Title: grl-16 – Ground-like domain-containing protein in Caenorhabditis elegans

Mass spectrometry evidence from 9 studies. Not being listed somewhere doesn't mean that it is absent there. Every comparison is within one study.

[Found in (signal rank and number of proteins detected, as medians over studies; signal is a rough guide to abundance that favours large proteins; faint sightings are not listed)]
  young adult	#720 of 4900 (3 studies, 690 to 2000)
  adult worm	#500 of 2100 (1 study)
  whole animal	#2900 of 4700 (2 studies, 2800 to 3000)

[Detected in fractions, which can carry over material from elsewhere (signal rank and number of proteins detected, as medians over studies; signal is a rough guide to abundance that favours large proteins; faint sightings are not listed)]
  whole animal, insoluble fraction	#540 of 3900 (1 study)

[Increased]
  whole 4-day-old adult Caenorhabditis elegans EG1285 unc-47p::GFP GABAergic reporter worms; 200 µg/mL silica nanoparticles vs water mock control: 7.9-fold (n=6)

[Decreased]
  single whole adult Caenorhabditis elegans worms; adult day 10 vs adult day 1: 2.8-fold (n=10)
  single whole adult Caenorhabditis elegans worms; adult day 5 vs adult day 1: 2.5-fold (n=11)
  1-day-old adult Caenorhabditis elegans wild-type worms; cisplatin (300 ug/ml, 6 h) vs untreated: 11-fold (n=4)
  1-day-old adult Caenorhabditis elegans sek-1 mutant worms; cisplatin (300 ug/ml, 6 h) vs untreated, in sek-1 mutants: 4.8-fold (n=4)

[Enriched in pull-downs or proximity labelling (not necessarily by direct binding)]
  immunoprecipitates from wild-type Caenorhabditis elegans at day 5 of adulthood; anti-Lys48-linked polyubiquitin IP vs anti-FLAG control IP: quantified only in K48 polyUb IP (n=3)